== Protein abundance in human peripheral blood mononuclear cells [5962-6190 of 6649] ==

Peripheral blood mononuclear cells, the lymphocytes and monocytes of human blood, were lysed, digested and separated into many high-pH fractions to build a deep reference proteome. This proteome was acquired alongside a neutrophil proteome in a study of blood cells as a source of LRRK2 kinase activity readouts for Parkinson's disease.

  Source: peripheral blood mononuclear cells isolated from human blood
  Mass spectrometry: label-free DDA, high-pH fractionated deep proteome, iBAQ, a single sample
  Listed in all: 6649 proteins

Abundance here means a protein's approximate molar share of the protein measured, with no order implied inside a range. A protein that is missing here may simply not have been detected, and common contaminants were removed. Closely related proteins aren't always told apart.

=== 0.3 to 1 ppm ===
Gene	Protein
AACS	Acetoacetyl-CoA synthetase
ACOT11	Acyl-coenzyme A thioesterase 11
ADARB1	Double-stranded RNA-specific editase 1
AFG1L	AFG1-like ATPase
ANAPC5	Anaphase-promoting complex subunit 5
ANK3	Ankyrin-3
ANKIB1	Ankyrin repeat and IBR domain-containing protein 1
ANKRD17	Ankyrin repeat domain-containing protein 17
ANKZF1	tRNA endonuclease ANKZF1
AP1M2	AP-1 complex subunit mu-2
ARAP2	Arf-GAP with Rho-GAP domain, ANK repeat and PH domain-containing protein 2
ARHGEF3	Rho guanine nucleotide exchange factor 3
ARL6	ADP-ribosylation factor-like protein 6
ASNS	Asparagine synthetase [glutamine-hydrolyzing]
ATG2A	Autophagy-related protein 2 homolog A
ATP11C	Phospholipid-transporting ATPase IG
ATP7A	Copper-transporting ATPase 1
BIN3	Bridging integrator 3
BLTP3A	Bridge-like lipid transfer protein family member 3A
BRF1	Transcription factor IIIB 90 kDa subunit
C19orf47	Uncharacterized protein C19orf47
C8orf33	UPF0488 protein C8orf33
CABLES1	CDK5 and ABL1 enzyme substrate 1
CACNA2D2	Voltage-dependent calcium channel subunit alpha-2/delta-2
CASK	Peripheral plasma membrane protein CASK
CCDC69	Coiled-coil domain-containing protein 69
CD79B	B-cell antigen receptor complex-associated protein beta chain
CEP76	Centrosomal protein of 76 kDa
CGAS	Cyclic GMP-AMP synthase
CHD1	Chromodomain-helicase-DNA-binding protein 1
CHD8	Chromodomain-helicase-DNA-binding protein 8
CIC	Protein capicua homolog
CLEC4D	C-type lectin domain family 4 member D
CLEC5A	C-type lectin domain family 5 member A
CLK1/CLK4	Dual specificity protein kinase CLK1
CNOT4	CCR4-NOT transcription complex subunit 4
CPEB4	Cytoplasmic polyadenylation element-binding protein 4
CPTP	Ceramide-1-phosphate transfer protein
CPXM1	Probable carboxypeptidase X1
CSF1R	Macrophage colony-stimulating factor 1 receptor
CWF19L2	CWF19-like protein 2
DCP2	m7GpppN-mRNA hydrolase
DDAH1	N(G),N(G)-dimethylarginine dimethylaminohydrolase 1
DDX10	Probable ATP-dependent RNA helicase DDX10
DDX31	ATP-dependent DNA helicase DDX31
DEPDC5	GATOR1 complex protein DEPDC5
DGKQ	Diacylglycerol kinase theta
DHTKD1	2-oxoadipate dehydrogenase complex component E1
DHX57	Putative ATP-dependent RNA helicase DHX57
DIP2B	Disco-interacting protein 2 homolog B
DMTF1	Cyclin-D-binding Myb-like transcription factor 1
DOCK9	Dedicator of cytokinesis protein 9
DSP	Desmoplakin
EHMT2	Histone-lysine N-methyltransferase EHMT2
EIF2AK4	eIF-2-alpha kinase GCN2
EMSY	BRCA2-interacting transcriptional repressor EMSY
EPG5	Ectopic P granules protein 5 homolog
ERC2	ERC protein 2
ESF1	ESF1 homolog
FAAH	Fatty-acid amide hydrolase 1
FAM50B	Protein FAM50B
FASTKD1	FAST kinase domain-containing protein 1, mitochondrial
FBXO21	F-box only protein 21
FBXO38	F-box only protein 38
FDFT1	Squalene synthase
FIG4	Polyphosphoinositide phosphatase
FMO5	Flavin-containing monooxygenase 5
GALNT3	Polypeptide N-acetylgalactosaminyltransferase 3
GAN	Gigaxonin
GLCE	D-glucuronyl C5-epimerase
GNA12	Guanine nucleotide-binding protein subunit alpha-12
GOLGA8R/GOLGA8N/GOLGA8O/…	Golgin subfamily A member 8R
GPATCH1	G patch domain-containing protein 1
GPR108	Protein GPR108
GPR84	G-protein coupled receptor 84
GSTCD	Glutathione S-transferase C-terminal domain-containing protein
GTF2H1	General transcription factor IIH subunit 1
HDAC10	Polyamine deacetylase HDAC10
HDAC7	Histone deacetylase 7
HEATR5A	HEAT repeat-containing protein 5A
HEATR6	HEAT repeat-containing protein 6
HSPA1L	Heat shock 70 kDa protein 1-like
HSPBAP1	HSPB1-associated protein 1
HUS1	Checkpoint protein HUS1
IGLV3-21	Immunoglobulin lambda variable 3-21
INTS8	Integrator complex subunit 8
IQCB1	IQ calmodulin-binding motif-containing protein 1
JCAD	Junctional cadherin 5-associated protein
KAT6A	Histone acetyltransferase KAT6A
KATNA1	Katanin p60 ATPase-containing subunit A1
KDM5A	Lysine-specific demethylase 5A
KIF13A	Kinesin-like protein KIF13A
KIR2DS2/KIR2DL2/KIR2DS3/…	Killer cell immunoglobulin-like receptor 2DS2
KLHL9/KLHL13	Kelch-like protein 9
KMT2A	Histone-lysine N-methyltransferase 2A
L3MBTL3	Lethal(3)malignant brain tumor-like protein 3
LMTK2	Serine/threonine-protein kinase LMTK2
LRIF1	Ligand-dependent nuclear receptor-interacting factor 1
LRRC58	Leucine-rich repeat-containing protein 58
LZTR1	Leucine-zipper-like transcriptional regulator 1
MACO1	Macoilin
MCM3AP	Germinal-center associated nuclear protein
MED12	Mediator of RNA polymerase II transcription subunit 12
METTL5	rRNA N(6)-adenosine-methyltransferase METTL5
MLX	Max-like protein X
MRPS15	Small ribosomal subunit protein uS15m
MSL1	Male-specific lethal 1 homolog
MSTO1	Protein misato homolog 1
MTF2	Metal-response element-binding transcription factor 2
MTG1	Mitochondrial ribosome-associated GTPase 1
MTMR2	Phosphatidylinositol-3,5-bisphosphate 3-phosphatase MTMR2
MTX3	Metaxin-3
MYO1B/MYO1A	Unconventional myosin-Ib
NAGPA	N-acetylglucosamine-1-phosphodiester alpha-N-acetylglucosaminidase
NCAPH2	Condensin-2 complex subunit H2
NCOA6	Nuclear receptor coactivator 6
NEPRO	Nucleolus and neural progenitor protein
NFAT5	Nuclear factor of activated T-cells 5
NIBAN3	Protein Niban 3
NKIRAS2	NF-kappa-B inhibitor-interacting Ras-like protein 2
NLRP12	NACHT, LRR and PYD domains-containing protein 12
NRROS	Transforming growth factor beta activator LRRC33
PAOX	Peroxisomal N(1)-acetyl-spermine/spermidine oxidase
PDE2A	cGMP-dependent 3',5'-cyclic phosphodiesterase
PDZD11	PDZ domain-containing protein 11
PIEZO1	Piezo-type mechanosensitive ion channel component 1
PIGG	GPI ethanolamine phosphate transferase 2, catalytic subunit
PIP5K1A	Phosphatidylinositol 4-phosphate 5-kinase type-1 alpha
PIP5K1B	Phosphatidylinositol 4-phosphate 5-kinase type-1 beta
PJA2	E3 ubiquitin-protein ligase Praja-2
PLCL2	Inactive phospholipase C-like protein 2
PLEKHM2	Pleckstrin homology domain-containing family M member 2
PLS1	Plastin-1
PLTP	Phospholipid transfer protein
PLXNC1	Plexin-C1
PLXND1	Plexin-D1
PNPLA2	Patatin-like phospholipase domain-containing protein 2
POLG	DNA polymerase subunit gamma-1
POLR1B	DNA-directed RNA polymerase I subunit RPA2
POLR3B	DNA-directed RNA polymerase III subunit RPC2
POT1	Protection of telomeres protein 1
POTEI	POTE ankyrin domain family member I
PRIM2	DNA primase large subunit
PRKAG2	5'-AMP-activated protein kinase subunit gamma-2
PRKD3	Serine/threonine-protein kinase D3
PRMT9	Protein arginine N-methyltransferase 9
PRR12	Proline-rich protein 12
PTGR3	Prostaglandin reductase 3
PUS10	tRNA pseudouridine synthase Pus10
PWWP2A	PWWP domain-containing protein 2A
R3HCC1L	Coiled-coil domain-containing protein R3HCC1L
RAB39B	Ras-related protein Rab-39B
RAD54L2	Helicase ARIP4
RAI1	Retinoic acid-induced protein 1
RASSF1	Ras association domain-containing protein 1
RBPJ	Recombining binding protein suppressor of hairless
RBSN	Rabenosyn-5
RIOK1	Serine/threonine-protein kinase RIO1
RIPOR1	Rho family-interacting cell polarization regulator 1
RNF169	E3 ubiquitin-protein ligase RNF169
RNPC3	RNA-binding region-containing protein 3
RPP38	Ribonuclease P protein subunit p38
RPS6KC1	Ribosomal protein S6 kinase delta-1
RRM1	Ribonucleoside-diphosphate reductase large subunit
RRP15	RRP15-like protein
RSRC2	Arginine/serine-rich coiled-coil protein 2
SAMD9L	Sterile alpha motif domain-containing protein 9-like
SARM1	NAD(+) hydrolase SARM1
SDCCAG8	Serologically defined colon cancer antigen 8
SETD2	Histone-lysine N-methyltransferase SETD2
SETMAR	Histone-lysine N-methyltransferase SETMAR
SH3PXD2B	SH3 and PX domain-containing protein 2B
SIDT1	SID1 transmembrane family member 1
SIRT3	NAD-dependent protein deacetylase sirtuin-3, mitochondrial
SKI	Ski oncogene
SLC12A2	Solute carrier family 12 member 2
SLC4A7	Sodium bicarbonate cotransporter 3
SMG1	Serine/threonine-protein kinase SMG1
SMG7	Nonsense-mediated mRNA decay factor SMG7
SORBS3	Vinexin
SOS2	Son of sevenless homolog 2
SPEN	Msx2-interacting protein
SPG11	Spatacsin
SPIRE1	Protein spire homolog 1
STON1	Stonin-1
SYNM	Synemin
SYTL3	Synaptotagmin-like protein 3
TAF3	Transcription initiation factor TFIID subunit 3
TAPBPL	Tapasin-related protein
TCF20	Transcription factor 20
TECPR1	Tectonin beta-propeller repeat-containing protein 1
TENT4B	Terminal nucleotidyltransferase 4B
TESK2	Dual specificity testis-specific protein kinase 2
TFB1M	Dimethyladenosine transferase 1, mitochondrial
TMC6	Transmembrane channel-like protein 6
TMCO3	Transmembrane and coiled-coil domain-containing protein 3
TMEM259	Membralin
TNFRSF1B	Tumor necrosis factor receptor superfamily member 1B
TOP3B	DNA topoisomerase 3-beta-1
TPRG1L	Tumor protein p63-regulated gene 1-like protein
TRAPPC14	Trafficking protein particle complex subunit 14
TRIM11	E3 ubiquitin-protein ligase TRIM11
TRIM24	Transcription intermediary factor 1-alpha
TRIM32	E3 ubiquitin-protein ligase TRIM32
TRIM34	E3 ubiquitin-protein ligase TRIM34
TSEN2	tRNA-splicing endonuclease subunit Sen2
TTC4	Tetratricopeptide repeat protein 4
TTC7A	Tetratricopeptide repeat protein 7A
TTC7B	Tetratricopeptide repeat protein 7B
TTI2	TELO2-interacting protein 2
TUBGCP6	Gamma-tubulin complex component 6
TYW5	tRNA wybutosine-synthesizing protein 5
UPF3A	Regulator of nonsense transcripts 3A
USP28	Ubiquitin carboxyl-terminal hydrolase 28
UTP18	U3 small nucleolar RNA-associated protein 18 homolog
VAV2	Guanine nucleotide exchange factor VAV2
WDR59	GATOR2 complex protein WDR59
WDR7	WD repeat-containing protein 7
WDR83	WD repeat domain-containing protein 83
XYLB	Xylulose kinase
ZBTB4	Zinc finger and BTB domain-containing protein 4
ZC2HC1A	Zinc finger C2HC domain-containing protein 1A
ZNF264	Zinc finger protein 264
ZNF319	Zinc finger protein 319
ZNF330	Zinc finger protein 330
ZNF451	E3 SUMO-protein ligase ZNF451
ZNF574	Zinc finger protein 574
ZNF592	Zinc finger protein 592
ZNF609	Zinc finger protein 609